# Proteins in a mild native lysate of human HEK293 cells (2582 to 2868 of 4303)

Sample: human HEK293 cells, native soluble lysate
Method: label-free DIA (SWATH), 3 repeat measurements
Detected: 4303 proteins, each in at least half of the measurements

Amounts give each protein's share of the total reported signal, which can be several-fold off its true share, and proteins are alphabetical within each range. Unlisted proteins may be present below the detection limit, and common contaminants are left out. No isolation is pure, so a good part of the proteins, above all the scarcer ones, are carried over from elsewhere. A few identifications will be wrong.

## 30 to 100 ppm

| gene | protein |
| --- | --- |
| AACS | Acetoacetyl-CoA synthetase |
| ABCC4 | ATP-binding cassette sub-family C member 4 |
| ABCF3 | ATP-binding cassette sub-family F member 3 |
| ACIN1 | Apoptotic chromatin condensation inducer in the nucleus |
| ACY1 | Aminoacylase-1 |
| ADAM10 | Disintegrin and metalloproteinase domain-containing protein 10 |
| AFG2A | ATPase family gene 2 protein homolog A |
| AGFG1 | Arf-GAP domain and FG repeat-containing protein 1 |
| AGRN | Agrin |
| AGTRAP | Type-1 angiotensin II receptor-associated protein |
| AKAP13 | A-kinase anchor protein 13 |
| ALKBH5 | RNA demethylase ALKBH5 |
| ANAPC5 | Anaphase-promoting complex subunit 5 |
| ANKRD17 | Ankyrin repeat domain-containing protein 17 |
| AP1M2 | AP-1 complex subunit mu-2 |
| AP3M1 | AP-3 complex subunit mu-1 |
| APOE | Apolipoprotein E |
| ARHGEF7 | Rho guanine nucleotide exchange factor 7 |
| ARIH2 | E3 ubiquitin-protein ligase ARIH2 |
| ARL6IP1 | ADP-ribosylation factor-like protein 6-interacting protein 1 |
| ASAH1 | Acid ceramidase |
| ASCC2 | Activating signal cointegrator 1 complex subunit 2 |
| ASCC3 | Activating signal cointegrator 1 complex subunit 3 |
| ATG7 | Ubiquitin-like modifier-activating enzyme ATG7 |
| ATG9A | Autophagy-related protein 9A |
| BABAM2 | BRISC and BRCA1-A complex member 2 |
| BAIAP2L1 | BAR/IMD domain-containing adapter protein 2-like 1 |
| BCS1L | Mitochondrial chaperone BCS1 |
| BICD2 | Protein bicaudal D homolog 2 |
| BRD2 | Bromodomain-containing protein 2 |
| C1orf122 | Uncharacterized protein C1orf122 |
| CA8 | Carbonic anhydrase-related protein |
| CBARP | Voltage-dependent calcium channel beta subunit-associated regulatory protein |
| CBFB | Core-binding factor subunit beta |
| CBX5 | Chromobox protein homolog 5 |
| CCNK | Cyclin-K |
| CD2BP2 | CD2 antigen cytoplasmic tail-binding protein 2 |
| CD320 | CD320 antigen |
| CD47 | Leukocyte surface antigen CD47 |
| CDK11B | Cyclin-dependent kinase 11B |
| CENPF | Centromere protein F |
| CEP43 | Centrosomal protein 43 |
| CETN2 | Centrin-2 |
| CGGBP1 | CGG triplet repeat-binding protein 1 |
| CHMP7 | Charged multivesicular body protein 7 |
| CHURC1 | Protein Churchill |
| CLASP1 | CLIP-associating protein 1 |
| CLASP2 | CLIP-associating protein 2 |
| CLK3 | Dual specificity protein kinase CLK3 |
| CLPTM1 | Putative lipid scramblase CLPTM1 |
| CNOT3 | CCR4-NOT transcription complex subunit 3 |
| COA6 | Cytochrome c oxidase assembly factor 6 homolog |
| COG5 | Conserved oligomeric Golgi complex subunit 5 |
| COLEC12 | Collectin-12 |
| COMMD3 | COMM domain-containing protein 3 |
| COMMD4 | COMM domain-containing protein 4 |
| COPS7B | COP9 signalosome complex subunit 7b |
| COQ8B | Atypical kinase COQ8B, mitochondrial |
| COX15 | Heme A synthase COX15 |
| COX6B1 | Cytochrome c oxidase subunit 6B1 |
| CPS1 | Carbamoyl-phosphate synthase [ammonia], mitochondrial |
| CRNKL1 | Crooked neck-like protein 1 |
| CTH | Cystathionine gamma-lyase |
| CTPS2 | CTP synthase 2 |
| CWC27 | Spliceosome-associated protein CWC27 homolog |
| DAG1 | Dystroglycan 1 |
| DCLK1 | Serine/threonine-protein kinase DCLK1 |
| DEGS1 | Sphingolipid delta(4)-desaturase DES1 |
| DERL1 | Derlin-1 |
| DHODH | Dihydroorotate dehydrogenase (quinone), mitochondrial |
| DHPS | Deoxyhypusine synthase |
| DICER1 | Endoribonuclease Dicer |
| DIMT1 | Dimethyladenosine transferase |
| DLGAP5 | Disks large-associated protein 5 |
| DNAJC1 | DnaJ homolog subfamily C member 1 |
| DNAJC10 | DnaJ homolog subfamily C member 10 |
| DNM3 | Dynamin-3 |
| DNPEP | Aspartyl aminopeptidase |
| DPH2 | 2-(3-amino-3-carboxypropyl)histidine synthase subunit 2 |
| ECE1 | Endothelin-converting enzyme 1 |
| EDEM3 | ER degradation-enhancing alpha-mannosidase-like protein 3 |
| EHD3 | EH domain-containing protein 3 |
| EIF2D | Eukaryotic translation initiation factor 2D |
| EMC3 | ER membrane protein complex subunit 3 |
| EMC4 | ER membrane protein complex subunit 4 |
| EML3 | Echinoderm microtubule-associated protein-like 3 |
| EPCAM | Epithelial cell adhesion molecule |
| ERAL1 | GTPase Era, mitochondrial |
| ERI3 | ERI1 exoribonuclease 3 |
| EXOSC2 | Exosome complex component RRP4 |
| EXOSC4 | Exosome complex component RRP41 |
| EXOSC8 | Exosome complex component RRP43 |
| FERMT3 | Fermitin family homolog 3 |
| FHL3 | Four and a half LIM domains protein 3 |
| FLOT2 | Flotillin-2 |
| FN1 | Fibronectin |
| FNBP1 | Formin-binding protein 1 |
| FUCA1 | Tissue alpha-L-fucosidase |
| FXR1 | RNA-binding protein FXR1 |
| GABARAPL2 | Gamma-aminobutyric acid receptor-associated protein-like 2 |
| GAMT | Guanidinoacetate N-methyltransferase |
| GATAD2A | Transcriptional repressor p66-alpha |
| GATC | Glutamyl-tRNA(Gln) amidotransferase subunit C, mitochondrial |
| GATD1 | Glutamine amidotransferase-like class 1 domain-containing protein 1 |
| GCA | Grancalcin |
| GGA1 | ADP-ribosylation factor-binding protein GGA1 |
| GGPS1 | Geranylgeranyl pyrophosphate synthase |
| GID8 | Glucose-induced degradation protein 8 homolog |
| GINS4 | DNA replication complex GINS protein SLD5 |
| GMPPA | Mannose-1-phosphate guanylyltransferase regulatory subunit alpha |
| GNE | Bifunctional UDP-N-acetylglucosamine 2-epimerase/N-acetylmannosamine kinase |
| GNG12 | Guanine nucleotide-binding protein G(I)/G(S)/G(O) subunit gamma-12 |
| GNPAT | Dihydroxyacetone phosphate acyltransferase |
| GOLGA3 | Golgin subfamily A member 3 |
| GPN1 | GPN-loop GTPase 1 |
| GPSM1 | G-protein-signaling modulator 1 |
| GPT2 | Alanine aminotransferase 2 |
| GRK2 | Beta-adrenergic receptor kinase 1 |
| GTF3C4 | General transcription factor 3C polypeptide 4 |
| GTPBP3 | 5-taurinomethyluridine-[tRNA] synthase subunit GTPB3, mitochondrial |
| HCCS | Holocytochrome c-type synthase |
| HIP1R | Huntingtin-interacting protein 1-related protein |
| HMGA1 | High mobility group protein HMG-I/HMG-Y |
| HSPB1 | Heat shock protein beta-1 |
| ICMT | Protein-S-isoprenylcysteine O-methyltransferase |
| IDH3G | Isocitrate dehydrogenase [NAD] subunit gamma, mitochondrial |
| IFT25 | Intraflagellar transport protein 25 homolog |
| IGF2BP2 | Insulin-like growth factor 2 mRNA-binding protein 2 |
| IGF2BP3 | Insulin-like growth factor 2 mRNA-binding protein 3 |
| IK | Protein Red |
| ILK | Scaffold protein ILK |
| INTS13 | Integrator complex subunit 13 |
| IRAK1 | Interleukin-1 receptor-associated kinase 1 |
| IRF2BP1 | Interferon regulatory factor 2-binding protein 1 |
| ISOC2 | Isochorismatase domain-containing protein 2 |
| JMJD6 | Bifunctional arginine demethylase and lysyl-hydroxylase JMJD6 |
| JUP | Junction plakoglobin |
| KIAA2013 | Uncharacterized protein KIAA2013 |
| KIF2C | Kinesin-like protein KIF2C |
| LAMTOR2 | Ragulator complex protein LAMTOR2 |
| LARP4B | La-related protein 4B |
| LIMS2 | LIM and senescent cell antigen-like-containing domain protein 2 |
| LIPA | Lysosomal acid lipase/cholesteryl ester hydrolase |
| LPCAT3 | Lysophospholipid acyltransferase 5 |
| LRRC41 | Leucine-rich repeat-containing protein 41 |
| LSM1 | U6 snRNA-associated Sm-like protein LSm1 |
| LUC7L | Putative RNA-binding protein Luc7-like 1 |
| LYPLA2 | Acyl-protein thioesterase 2 |
| MAGOHB | Protein mago nashi homolog 2 |
| MAIP1 | m-AAA protease-interacting protein 1, mitochondrial |
| MBNL2 | Muscleblind-like protein 2 |
| MCAT | Malonyl-CoA-acyl carrier protein transacylase, mitochondrial |
| MED4 | Mediator of RNA polymerase II transcription subunit 4 |
| METTL13 | eEF1A lysine and N-terminal methyltransferase |
| MGMT | Methylated-DNA--protein-cysteine methyltransferase |
| MICOS13 | MICOS complex subunit MIC13 |
| MIEN1 | Migration and invasion enhancer 1 |
| MINPP1 | Multiple inositol polyphosphate phosphatase 1 |
| MIS18A | Protein Mis18-alpha |
| MKI67 | Proliferation marker protein Ki-67 |
| MOCS3 | Adenylyltransferase and sulfurtransferase MOCS3 |
| MOV10 | Helicase MOV-10 |
| MPHOSPH10 | U3 small nucleolar ribonucleoprotein protein MPP10 |
| MRPL21 | Large ribosomal subunit protein bL21m |
| MRPL48 | Large ribosomal subunit protein mL48 |
| MRPS17 | Small ribosomal subunit protein uS17m |
| MRPS18A | Large ribosomal subunit protein mL66 |
| MRPS25 | Small ribosomal subunit protein mS25 |
| MSH3 | DNA mismatch repair protein Msh3 |
| MYL12A | Myosin regulatory light chain 12A |
| MYOF | Myoferlin |
| NAGA | Alpha-N-acetylgalactosaminidase |
| NBEA | Neurobeachin |
| NCAPD3 | Condensin-2 complex subunit D3 |
| NCAPG2 | Condensin-2 complex subunit G2 |
| NDUFA7 | NADH dehydrogenase [ubiquinone] 1 alpha subcomplex subunit 7 |
| NDUFAF7 | Protein arginine methyltransferase NDUFAF7, mitochondrial |
| NDUFC2 | NADH dehydrogenase [ubiquinone] 1 subunit C2 |
| NEK9 | Serine/threonine-protein kinase Nek9 |
| NHERF2 | Na(+)/H(+) exchange regulatory cofactor NHE-RF2 |
| NIPSNAP3A | Protein NipSnap homolog 3A |
| NISCH | Nischarin |
| NT5C3A | Cytosolic 5'-nucleotidase 3A |
| NUBP1 | Cytosolic Fe-S cluster assembly factor NUBP1 |
| NUDT9 | ADP-ribose pyrophosphatase, mitochondrial |
| NUP85 | Nuclear pore complex protein Nup85 |
| OCLN | Occludin |
| OGFOD1 | Prolyl 3-hydroxylase OGFOD1 |
| ORC3 | Origin recognition complex subunit 3 |
| ORC5 | Origin recognition complex subunit 5 |
| OSBPL9 | Oxysterol-binding protein-related protein 9 |
| OVCA2 | Esterase OVCA2 |
| P4HA2 | Prolyl 4-hydroxylase subunit alpha-2 |
| PARVA | Alpha-parvin |
| PDK1 | [Pyruvate dehydrogenase (acetyl-transferring)] kinase isozyme 1, mitochondrial |
| PDLIM7 | PDZ and LIM domain protein 7 |
| PIGU | GPI-anchor transamidase component PIGU |
| PIK3C3 | Phosphatidylinositol 3-kinase catalytic subunit type 3 |
| PIP4K2B | Phosphatidylinositol 5-phosphate 4-kinase type-2 beta |
| PIP4K2C | Phosphatidylinositol 5-phosphate 4-kinase type-2 gamma |
| POLE | DNA polymerase epsilon catalytic subunit A |
| POLR2C | DNA-directed RNA polymerase II subunit RPB3 |
| POLR2G | DNA-directed RNA polymerase II subunit RPB7 |
| POLR2H | DNA-directed RNA polymerases I, II, and III subunit RPABC3 |
| POMP | Proteasome maturation protein |
| PPIC | Peptidyl-prolyl cis-trans isomerase C |
| PPIL3 | Peptidyl-prolyl cis-trans isomerase-like 3 |
| PRKAR2B | cAMP-dependent protein kinase type II-beta regulatory subunit |
| PSMD10 | 26S proteasome non-ATPase regulatory subunit 10 |
| PTPN13 | Tyrosine-protein phosphatase non-receptor type 13 |
| PYCR1 | Pyrroline-5-carboxylate reductase 1, mitochondrial |
| QRICH1 | Transcriptional regulator QRICH1 |
| QTRT1 | Queuine tRNA-ribosyltransferase catalytic subunit 1 |
| RAB12 | Ras-related protein Rab-12 |
| RAB13 | Ras-related protein Rab-13 |
| RAB5B | Ras-related protein Rab-5B |
| RABAC1 | Prenylated Rab acceptor protein 1 |
| RABL3 | Rab-like protein 3 |
| RAD21 | Double-strand-break repair protein rad21 homolog |
| RAP2C | Ras-related protein Rap-2c |
| RBBP5 | Retinoblastoma-binding protein 5 |
| RBM28 | RNA-binding protein 28 |
| REPS1 | RalBP1-associated Eps domain-containing protein 1 |
| RETREG3 | Reticulophagy regulator 3 |
| RFX1 | MHC class II regulatory factor RFX1 |
| ROCK1 | Rho-associated protein kinase 1 |
| RPIA | Ribose-5-phosphate isomerase |
| RPL13A | Large ribosomal subunit protein uL13 |
| RRP1 | Ribosomal RNA processing protein 1 homolog A |
| RTF2 | Replication termination factor 2 |
| SAP30BP | SAP30-binding protein |
| SCML2 | Sex comb on midleg-like protein 2 |
| SCYL2 | SCY1-like protein 2 |
| SDHD | Succinate dehydrogenase [ubiquinone] cytochrome b small subunit, mitochondrial |
| SDSL | Serine dehydratase-like |
| SIL1 | Nucleotide exchange factor SIL1 |
| SLC25A17 | Peroxisomal membrane protein PMP34 |
| SLC39A14 | Metal cation symporter ZIP14 |
| SLFN11 | Schlafen family member 11 |
| SLX9 | Ribosome biogenesis protein SLX9 homolog |
| SMAP | Small acidic protein |
| SMARCC1 | SWI/SNF complex subunit SMARCC1 |
| SMARCC2 | SWI/SNF complex subunit SMARCC2 |
| SNAP23 | Synaptosomal-associated protein 23 |
| SNX9 | Sorting nexin-9 |
| SP100 | Nuclear autoantigen Sp-100 |
| SPTLC2 | Serine palmitoyltransferase 2 |
| SRPK2 | SRSF protein kinase 2 |
| SSU72 | RNA polymerase II subunit A C-terminal domain phosphatase SSU72 |
| STK39 | STE20/SPS1-related proline-alanine-rich protein kinase |
| STK4 | Serine/threonine-protein kinase 4 |
| STOM | Stomatin |
| STRN4 | Striatin-4 |
| STXBP2 | Syntaxin-binding protein 2 |
| SYNE2 | Nesprin-2 |
| SZRD1 | SUZ RNA-binding domain-containing |
| TANC1 | Protein TANC1 |
| TARS3 | Threonine--tRNA ligase 2, cytoplasmic |
| TBC1D5 | TBC1 domain family member 5 |
| TCEA2 | Transcription elongation factor A protein 2 |
| TIMELESS | Protein timeless homolog |
| TMED1 | Transmembrane emp24 domain-containing protein 1 |
| TMED7 | Transmembrane emp24 domain-containing protein 7 |
| TPBG | Trophoblast glycoprotein |
| TPM1 | Tropomyosin alpha-1 chain |
| TRABD | TraB domain-containing protein |
| TRMT2A | tRNA (uracil-5-)-methyltransferase homolog A |
| TRUB1 | Pseudouridylate synthase TRUB1 |
| TSEN34 | tRNA-splicing endonuclease subunit Sen34 |
| TUBA4A | Tubulin alpha-4A chain |
| TUBGCP3 | Gamma-tubulin complex component 3 |
| U2AF1L4 | Splicing factor U2AF 26 kDa subunit |
| UAP1L1 | UDP-N-acetylhexosamine pyrophosphorylase-like protein 1 |
| UBA5 | Ubiquitin-like modifier-activating enzyme 5 |
| UBE2A | Ubiquitin-conjugating enzyme E2 A |
| UBE3A | Ubiquitin-protein ligase E3A |
| UFSP2 | Ufm1-specific protease 2 |
| UNC13D | Protein unc-13 homolog D |
| URI1 | Unconventional prefoldin RPB5 interactor 1 |
| VPS51 | Vacuolar protein sorting-associated protein 51 homolog |
| WAC | WW domain-containing adapter protein with coiled-coil |
| WDR3 | WD repeat-containing protein 3 |
| WDR5 | WD repeat-containing protein 5 |
| WDR82 | WD repeat-containing protein 82 |
| XRCC4 | DNA repair protein XRCC4 |
| ZC3HC1 | Zinc finger C3HC-type protein 1 |
| ZFR | Zinc finger RNA-binding protein |